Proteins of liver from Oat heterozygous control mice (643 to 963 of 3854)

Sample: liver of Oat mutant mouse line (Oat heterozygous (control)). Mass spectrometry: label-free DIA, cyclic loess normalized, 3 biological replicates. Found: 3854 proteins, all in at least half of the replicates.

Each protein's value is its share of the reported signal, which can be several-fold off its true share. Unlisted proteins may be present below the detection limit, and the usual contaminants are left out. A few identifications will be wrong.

26S proteasome non-ATPase regulatory subunit 11 (Psmd11): 0.02%; Delta(3,5)-Delta(2,4)-dienoyl-CoA isomerase, mitochondrial (Ech1): 0.02%; Bifunctional coenzyme A synthase (Coasy): 0.02%; Catenin delta-1 (Ctnnd1): 0.02%; Glycine dehydrogenase (decarboxylating), mitochondrial (Gldc): 0.02%; Carboxylesterase 1C (Ces1c): 0.02%; Hydroxyacylglutathione hydrolase, mitochondrial (Hagh): 0.02%; Cytochrome P450 (Cyp2d22): 0.02%; Ethylmalonyl-CoA decarboxylase (Echdc1): 0.02%; Regulator of microtubule dynamics protein 1 (Rmdn1): 0.02%; Vacuolar protein sorting-associated protein 35 (Vps35): 0.02%; Enoyl-CoA delta isomerase 2 (Eci2): 0.02%; Peptidyl-prolyl cis-trans isomerase FKBP2 (Fkbp2): 0.02%.
F-actin-capping protein subunit beta (Capzb): 0.02%; Acyl-coenzyme A synthetase ACSM5, mitochondrial (Acsm5): 0.02%; UDP-glucuronosyltransferase 1A9 (Ugt1a9): 0.02%; Very-long-chain 3-oxoacyl-CoA reductase (Hsd17b12): 0.02%; Inorganic pyrophosphatase 2, mitochondrial (Ppa2): 0.019%; Flavin reductase (NADPH) (Blvrb): 0.019%; 26S proteasome non-ATPase regulatory subunit 12 (Psmd12): 0.019%; 26S proteasome regulatory subunit 6A (Psmc3): 0.019%; Mucin-13 (Muc13): 0.019%; Synapsin-1 (Syn1): 0.019%; AHNAK nucleoprotein (desmoyokin) (Ahnak): 0.019%; Rab GDP dissociation inhibitor alpha (Gdi1): 0.019%; Lysosome-associated membrane glycoprotein 2 (Lamp2): 0.019%.
26S proteasome non-ATPase regulatory subunit 6 (Psmd6): 0.019%; Glucokinase regulatory protein (Gckr): 0.019%; Alpha-1-antitrypsin 1-4 (Serpina1d): 0.019%; Glycerol-3-phosphate dehydrogenase, mitochondrial (Gpd2): 0.019%; Coatomer subunit beta' (Copb2): 0.019%; NADH dehydrogenase [ubiquinone] 1 alpha subcomplex subunit 9, mitochondrial (Ndufa9): 0.019%; Aromatic-L-amino-acid decarboxylase (Ddc): 0.019%; ATP synthase F(1) complex subunit delta, mitochondrial (Atp5f1d): 0.019%; Steroid 17-alpha-hydroxylase/17,20 lyase (Cyp17a1): 0.019%; Lysosomal acid lipase/cholesteryl ester hydrolase (Lipa): 0.019%; Peroxisomal sarcosine oxidase (Pipox): 0.019%; Proteasome subunit beta type-3 (Psmb3): 0.019%; Heterogeneous nuclear ribonucleoprotein M (Hnrnpm): 0.019%.
Myosin-11 (Myh11): 0.018%; Pyruvate kinase PKM (Pkm): 0.018%; Very-long-chain (3R)-3-hydroxyacyl-CoA dehydratase 3 (Hacd3): 0.018%; Acylamino-acid-releasing enzyme (Apeh): 0.018%; Aspartyl aminopeptidase (Dnpep): 0.018%; Eukaryotic translation initiation factor 3 subunit C (Eif3c): 0.018%; Choline dehydrogenase, mitochondrial (Chdh): 0.018%; Cytochrome P450 2C38 (Cyp2c38): 0.018%; Dihydrofolate reductase (Dhfr): 0.018%; AP-2 complex subunit beta (Ap2b1): 0.018%; Cytochrome b-c1 complex subunit 7 (Uqcrb): 0.018%; Peroxisomal succinyl-coenzyme A thioesterase (Acot4): 0.017%; RNA-splicing ligase RtcB homolog (Rtcb): 0.017%.
Dipeptidyl peptidase 3 (Dpp3): 0.017%; Glycine N-acyltransferase-like protein Keg1 (Keg1): 0.017%; Proliferation-associated protein 2G4 (Pa2g4): 0.017%; Alanine aminotransferase 2 (Gpt2): 0.017%; Malonyl-CoA decarboxylase, mitochondrial (Mlycd): 0.017%; 17-beta-hydroxysteroid dehydrogenase type 6 (Hsd17b6): 0.017%; Sedoheptulokinase (Shpk): 0.017%; Acyl-protein thioesterase 1 (Lypla1): 0.017%; Aldehyde dehydrogenase family 16 member A1 (Aldh16a1): 0.017%; Large ribosomal subunit protein eL19 (Rpl19): 0.017%; Small ribosomal subunit protein eS24 (Rps24): 0.017%; ATP-dependent RNA helicase A (Dhx9): 0.017%; Haloacid dehalogenase-like hydrolase domain-containing protein 3 (Hdhd3): 0.017%.
Histone H3.3C (H3-5): 0.017%; Protein disulfide-isomerase A5 (Pdia5): 0.017%; Large ribosomal subunit protein eL30 (Rpl30): 0.017%; Apolipoprotein B-100 (Apob): 0.017%; Eukaryotic translation initiation factor 2 subunit 3, X-linked (Eif2s3x): 0.017%; Glutamine amidotransferase-like class 1 domain-containing protein 3, mitochondrial (Gatd3): 0.017%; D-glutamate cyclase, mitochondrial (Dglucy): 0.017%; Histone H1.0 (H1-0): 0.017%; Endoplasmic reticulum resident protein 44 (Erp44): 0.017%; Adenylate kinase 2, mitochondrial (Ak2): 0.017%; Deoxyribose-phosphate aldolase (Dera): 0.017%; 26S proteasome non-ATPase regulatory subunit 1 (Psmd1): 0.017%; Arginine--tRNA ligase, cytoplasmic (Rars1): 0.016%.
NADH dehydrogenase [ubiquinone] 1 beta subcomplex subunit 5, mitochondrial (Ndufb5): 0.016%; NADH dehydrogenase [ubiquinone] iron-sulfur protein 7, mitochondrial (Ndufs7): 0.016%; General vesicular transport factor p115 (Uso1): 0.016%; Na(+)/H(+) exchange regulatory cofactor NHE-RF3 (Pdzk1): 0.016%; Small ribosomal subunit protein eS12 (Rps12): 0.016%; Gamma-butyrobetaine dioxygenase (Bbox1): 0.016%; Protein transport protein Sec23A (Sec23a): 0.016%; Cytochrome P450 2C37 (Cyp2c37): 0.016%; Probable ATP-dependent RNA helicase DDX5 (Ddx5): 0.016%; Murinoglobulin-1 (Mug1): 0.016%; DNA damage-binding protein 1 (Ddb1): 0.016%; Isochorismatase domain-containing protein 1 (Isoc1): 0.016%; Far upstream element-binding protein 2 (Khsrp): 0.016%.
Transcription intermediary factor 1-beta (Trim28): 0.016%; EH domain-containing protein 3 (Ehd3): 0.016%; Cytochrome P450 4A14 (Cyp4a14): 0.016%; Large ribosomal subunit protein eL33 (Rpl35a): 0.016%; Small COPII coat GTPase SAR1B (Sar1b): 0.016%; Annexin A2 (Anxa2): 0.015%; Mitochondrial proton/calcium exchanger protein (Letm1): 0.015%; Phosphatidylinositol-3-phosphatase SAC1 (Sacm1l): 0.015%; UDP-glucose:glycoprotein glucosyltransferase 1 (Uggt1): 0.015%; Transmembrane protein 14C (Tmem14c): 0.015%; Catenin alpha-1 (Ctnna1): 0.015%; Persulfide dioxygenase ETHE1, mitochondrial (Ethe1): 0.015%; Large ribosomal subunit protein eL31 (Rpl31): 0.015%.
Y-box-binding protein 1 (Ybx1): 0.015%; Major vault protein (Mvp): 0.015%; Probable D-lactate dehydrogenase, mitochondrial (Ldhd): 0.015%; Small ribosomal subunit protein eS28 (Rps28): 0.015%; High mobility group protein B1 (Hmgb1): 0.015%; Eukaryotic peptide chain release factor subunit 1 (Etf1): 0.015%; Epidermal growth factor receptor (Egfr): 0.015%; Ubiquitin-conjugating enzyme E2 N (Ube2n): 0.015%; Large ribosomal subunit protein uL24 (Rpl26): 0.015%; Acetoacetyl-CoA synthetase (Aacs): 0.015%; UDP-glucuronosyltransferase (Ugt1a6b): 0.015%; Pre-mRNA-processing-splicing factor 8 (Prpf8): 0.015%; Leukocyte elastase inhibitor A (Serpinb1a): 0.015%.
Ferrochelatase, mitochondrial (Fech): 0.015%; Bifunctional UDP-N-acetylglucosamine 2-epimerase/N-acetylmannosamine kinase (Gne): 0.015%; WD repeat-containing protein 1 (Wdr1): 0.015%; Phosphomannomutase 2 (Pmm2): 0.015%; Carbonic anhydrase 2 (Ca2): 0.015%; AP-2 complex subunit mu (Ap2m1): 0.015%; Deaminated glutathione amidase (Nit1): 0.015%; Ethanolamine-phosphate cytidylyltransferase (Pcyt2): 0.015%; Regulator of microtubule dynamics protein 3 (Rmdn3): 0.015%; Large ribosomal subunit protein uL3 (Rpl3): 0.015%; Non-POU domain-containing octamer-binding protein (Nono): 0.015%; Nucleoside diphosphate kinase A (Nme1): 0.014%; Protein DDI1 homolog 2 (Ddi2): 0.014%.
Eukaryotic translation initiation factor 3 subunit L (Eif3l): 0.014%; Ubiquinone biosynthesis protein COQ9, mitochondrial (Coq9): 0.014%; NSFL1 cofactor p47 (Nsfl1c): 0.014%; Tropomyosin alpha-1 chain (Tpm1): 0.014%; Amine oxidase [flavin-containing] A (Maoa): 0.014%; Proteasome subunit beta type-5 (Psmb5): 0.014%; N-fatty-acyl-amino acid synthase/hydrolase PM20D1 (Pm20d1): 0.014%; Small ribosomal subunit protein eS1 (Rps3a): 0.014%; Insulin-degrading enzyme (Ide): 0.014%; N-acyl-aromatic-L-amino acid amidohydrolase (carboxylate-forming) (Acy3): 0.014%; Eukaryotic translation initiation factor 3 subunit F (Eif3f): 0.014%; Mitochondrial carnitine/acylcarnitine carrier protein (Slc25a20): 0.014%; Kinesin family member 13B (Kif13b): 0.014%.
26S proteasome regulatory subunit 8 (Psmc5): 0.014%; Nucleobindin-1 (Nucb1): 0.014%; 26S proteasome non-ATPase regulatory subunit 14 (Psmd14): 0.014%; Phytanoyl-CoA dioxygenase, peroxisomal (Phyh): 0.014%; ADP-ribosylation factor 6 (Arf6): 0.014%; Nicotinate-nucleotide pyrophosphorylase [carboxylating] (Qprt): 0.014%; 26S proteasome regulatory subunit 6B (Psmc4): 0.014%; 6-phosphogluconolactonase (Pgls): 0.014%; Immunity-related GTPase family M protein 1 (Irgm1): 0.014%; Large ribosomal subunit protein uL16 (Rpl10): 0.014%; Eukaryotic translation initiation factor 3 subunit E (Eif3e): 0.014%; Very-long-chain enoyl-CoA reductase (Tecr): 0.014%; Dolichyl-diphosphooligosaccharide--protein glycosyltransferase subunit DAD1 (Dad1): 0.014%.
Carboxylic ester hydrolase (Ces1a): 0.014%; Selenide, water dikinase 2 (Sephs2): 0.014%; 26S proteasome non-ATPase regulatory subunit 13 (Psmd13): 0.014%; Carboxylic ester hydrolase (Ces2g): 0.014%; Isopentenyl-diphosphate Delta-isomerase 1 (Idi1): 0.014%; Cytochrome c oxidase subunit 6B1 (Cox6b1): 0.013%; Threonine synthase-like 2 (Thnsl2): 0.013%; Enoyl-CoA hydratase domain-containing protein 2, mitochondrial (Echdc2): 0.013%; Antithrombin-III (Serpinc1): 0.013%; Large ribosomal subunit protein uL14 (Rpl23): 0.013%; Adenosine 5'-monophosphoramidase HINT2 (Hint2): 0.013%; Solute carrier organic anion transporter family member 1B2 (Slco1b2): 0.013%; Cytochrome P450 2J5 (Cyp2j5): 0.013%.
Secernin-2 (Scrn2): 0.013%; ATP-binding cassette sub-family C member 2 (Abcc2): 0.013%; Heterogeneous nuclear ribonucleoprotein A1 (Hnrnpa1): 0.013%; Small ribosomal subunit protein uS12 (Rps23): 0.013%; Keratin, type I cytoskeletal 20 (Krt20): 0.013%; Tropomyosin alpha-3 chain (Tpm3): 0.013%; Lanosterol 14-alpha demethylase (Cyp51a1): 0.013%; Methyltransferase-like 26 (Mettl26): 0.013%; Isochorismatase domain-containing protein 2A (Isoc2a): 0.013%; Carboxypeptidase Q (Cpq): 0.013%; Cytochrome P450, family 2, subfamily t, polypeptide 4 (Cyp2t4): 0.013%; Dihydropyrimidinase-related protein 2 (Dpysl2): 0.013%; Tropomyosin alpha-4 chain (Tpm4): 0.013%.
Transmembrane emp24 domain-containing protein 10 (Tmed10): 0.013%; Lon protease homolog 2, peroxisomal (Lonp2): 0.013%; NADH dehydrogenase [ubiquinone] 1 beta subcomplex subunit 4 (Ndufb4): 0.013%; Endoribonuclease LACTB2 (Lactb2): 0.013%; Dynamin-like GTPase OPA1, mitochondrial (Opa1): 0.013%; Alpha-mannosidase 2 (Man2a1): 0.013%; Phosphoglucomutase-like protein 5 (Pgm5): 0.013%; Spectrin beta chain (Sptbn2): 0.013%; Caldesmon 1 (Cald1): 0.013%; Glutathione S-transferase Mu 6 (Gstm6): 0.013%; GPI-anchor transamidase (Pigk): 0.013%; Guanine deaminase (Gda): 0.013%; Tryptophan 2,3-dioxygenase (Tdo2): 0.013%.
Solute carrier family 22 (organic cation transporter), member 26 (Slc22a26): 0.013%; Sterol-4-alpha-carboxylate 3-dehydrogenase, decarboxylating (Nsdhl): 0.013%; Isoleucine--tRNA ligase, mitochondrial (Iars2): 0.013%; Sorting nexin-2 (Snx2): 0.013%; Hydroxylysine kinase (Hykk): 0.013%; 26S proteasome regulatory subunit 4 (Psmc1): 0.013%; Dolichyl-diphosphooligosaccharide--protein glycosyltransferase subunit STT3B (Stt3b): 0.013%; NAD(P)H-hydrate epimerase (Naxe): 0.013%; Hydroxymethylglutaryl-CoA synthase, cytoplasmic (Hmgcs1): 0.012%; Cytochrome P450 3A (Cyp3a44): 0.012%; Glycerol-3-phosphate dehydrogenase 1-like protein (Gpd1l): 0.012%; Mannosyl-oligosaccharide glucosidase (Mogs): 0.012%; Structural maintenance of chromosomes protein 3 (Smc3): 0.012%.
26S proteasome regulatory subunit 10B (Psmc6): 0.012%; Tubulin beta-5 chain (Tubb5): 0.012%; AP-2 complex subunit alpha-2 (Ap2a2): 0.012%; ELAV-like protein 1 (Elavl1): 0.012%; ATP-dependent RNA helicase DDX3X (Ddx3x): 0.012%; Programmed cell death 6-interacting protein (Pdcd6ip): 0.012%; Proteasome subunit alpha type-5 (Psma5): 0.012%; Thioredoxin reductase 1, cytoplasmic (Txnrd1): 0.012%; Complement component 1 Q subcomponent-binding protein, mitochondrial (C1qbp): 0.012%; Rootletin (Crocc): 0.012%; Annexin A11 (Anxa11): 0.012%; Proteasome subunit alpha type-4 (Psma4): 0.012%; Vacuolar protein sorting-associated protein 26A (Vps26a): 0.012%.
Ras-related protein Rab-1A (Rab1a): 0.012%; Ras-related protein Rab-18 (Rab18): 0.012%; Acetyl-coenzyme A thioesterase (Acot12): 0.012%; MICOS complex subunit Mic19 (Chchd3): 0.012%; Proteasome subunit beta type-8 (Psmb8): 0.012%; S-phase kinase-associated protein 1 (Skp1): 0.012%; Malectin (Mlec): 0.012%; Beta-enolase (Eno3): 0.012%; Phenylalanine--tRNA ligase beta subunit (Farsb): 0.012%; 14-3-3 protein eta (Ywhah): 0.012%; Myosin light chain kinase, smooth muscle (Mylk): 0.012%; Serine/threonine-protein phosphatase 2A 65 kDa regulatory subunit A alpha isoform (Ppp2r1a): 0.012%; Acidic leucine-rich nuclear phosphoprotein 32 family member A (Anp32a): 0.012%.
von Willebrand factor A domain-containing protein 5A (Vwa5a): 0.012%; 26S proteasome regulatory subunit 7 (Psmc2): 0.012%; ATP-dependent 6-phosphofructokinase, liver type (Pfkl): 0.011%; ATP-binding cassette sub-family C member 6 (Abcc6): 0.011%; Ectonucleoside triphosphate diphosphohydrolase 5 (Entpd5): 0.011%; DnaJ homolog subfamily B member 11 (Dnajb11): 0.011%; Vesicle-trafficking protein SEC22b (Sec22b): 0.011%; Fatty-acid amide hydrolase 1 (Faah): 0.011%; Pyridoxal kinase (Pdxk): 0.011%; Retinol dehydrogenase 11 (Rdh11): 0.011%; Nicotinamide phosphoribosyltransferase (Nampt): 0.011%; NADH dehydrogenase [ubiquinone] 1 beta subcomplex subunit 6 (Ndufb6): 0.011%; Guanidino acid hydrolase, mitochondrial (Agmat): 0.011%.
NADH dehydrogenase [ubiquinone] 1 beta subcomplex subunit 3 (Ndufb3): 0.011%; Glutathione reductase, mitochondrial (Gsr): 0.011%; Eukaryotic translation initiation factor 1 (Eif1): 0.011%; Tripeptidyl-peptidase 2 (Tpp2): 0.011%; 1-acyl-sn-glycerol-3-phosphate acyltransferase beta (Agpat2): 0.011%; Isocitrate dehydrogenase [NAD] subunit alpha, mitochondrial (Idh3a): 0.011%; N-acetyltransferase 8F1 (Nat8f1): 0.011%; Immunoglobulin heavy constant alpha (Igha): 0.011%; Delta(24)-sterol reductase (Dhcr24): 0.011%; Cytochrome P450 (Cyp2a22): 0.011%; Calumenin (Calu): 0.011%; Glutamine--tRNA ligase (Qars1): 0.01%; Retinol-binding protein 3 (Rbp3): 0.01%.
Aminopeptidase B (Rnpep): 0.01%; Large ribosomal subunit protein eL21 (Rpl21): 0.01%; LIM and SH3 domain protein 1 (Lasp1): 0.01%; Spermidine synthase (Srm): 0.01%; Signal recognition particle subunit SRP72 (Srp72): 0.01%; Lamin-B1 (Lmnb1): 0.01%; Heterogeneous nuclear ribonucleoprotein L (Hnrnpl): 0.01%; Ras-related protein Rab-10 (Rab10): 0.01%; ATP-binding cassette sub-family D member 2 (Abcd2): 0.01%; 7-alpha-hydroxycholest-4-en-3-one 12-alpha-hydroxylase (Cyp8b1): 0.01%; Acyl-CoA-binding domain-containing protein 5 (Acbd5): 0.01%; Vesicle-fusing ATPase (Nsf): 0.01%; Prolyl endopeptidase (Prep): 0.01%.
Endonuclease G, mitochondrial (Endog): 0.01%; Kynurenine formamidase (Afmid): 0.01%; Protein SET (Set): 0.01%; Citramalyl-CoA lyase, mitochondrial (Clybl): 0.01%; Creatine kinase B-type (Ckb): 0.01%; Small ribosomal subunit protein eS21 (Rps21): 0.01%; Indoleamine 2,3-dioxygenase 2 (Ido2): 0.0099%; GDP-mannose 4,6 dehydratase (Gmds): 0.0099%; Sodium-coupled neutral amino acid transporter 3 (Slc38a3): 0.0099%; Serine/threonine-protein phosphatase 2A catalytic subunit alpha isoform (Ppp2ca): 0.0098%; Tubulin beta-2A chain (Tubb2a): 0.0098%; Lamina-associated polypeptide 2, isoforms alpha/zeta (Tmpo): 0.0098%; Vitamin D-binding protein (Gc): 0.0098%.
Ubiquitin thioesterase OTUB1 (Otub1): 0.0098%; Protein NipSnap homolog 3B (Nipsnap3b): 0.0098%; Cytochrome P450 2A4 (Cyp2a4): 0.0098%; Large ribosomal subunit protein eL32 (Rpl32): 0.0097%; Guanine nucleotide-binding protein subunit alpha-13 (Gna13): 0.0097%; Glutathione synthetase (Gss): 0.0097%; Importin subunit beta-1 (Kpnb1): 0.0097%; APOBEC1 complementation factor (A1cf): 0.0097%; Peroxisomal membrane protein 2 (Pxmp2): 0.0097%; Gephyrin (Gphn): 0.0097%; Thioredoxin domain-containing protein 5 (Txndc5): 0.0097%; Heterogeneous nuclear ribonucleoproteins C1/C2 (Hnrnpc): 0.0097%; 2-Hydroxyacid oxidase 1 (Hao1): 0.0097%.
Ceruloplasmin (Cp): 0.0096%; Serine/arginine-rich splicing factor 1 (Srsf1): 0.0095%; Delta(14)-sterol reductase TM7SF2 (Tm7sf2): 0.0095%; Proteasome activator complex subunit 2 (Psme2): 0.0095%; Coatomer subunit delta (Arcn1): 0.0095%; Fibronectin (Fn1): 0.0094%; Actin-related protein 2/3 complex subunit 2 (Arpc2): 0.0094%; Small ribosomal subunit protein uS10 (Rps20): 0.0094%; Glutathione S-transferase Mu 7 (Gstm7): 0.0094%; Mitochondrial import inner membrane translocase subunit Tim13 (Timm13): 0.0094%; Puromycin-sensitive aminopeptidase (Npepps): 0.0094%; Coatomer subunit zeta-1 (Copz1): 0.0094%; Eukaryotic translation initiation factor 2 subunit 2 (Eif2s2): 0.0093%.
Selenocysteine lyase (Scly): 0.0093%; Hydroxyproline dehydrogenase (Prodh2): 0.0093%; DNA repair nuclease/redox regulator APEX1 (Apex1): 0.0092%; Acylcarnitine hydrolase (Ces2c): 0.0092%; Guanine nucleotide-binding protein G(i) subunit alpha-2 (Gnai2): 0.0092%; F-actin-capping protein subunit alpha-2 (Capza2): 0.0092%; ER membrane protein complex subunit 1 (Emc1): 0.0092%; Leucine--tRNA ligase, cytoplasmic (Lars1): 0.0092%; 26S proteasome non-ATPase regulatory subunit 5 (Psmd5): 0.0091%.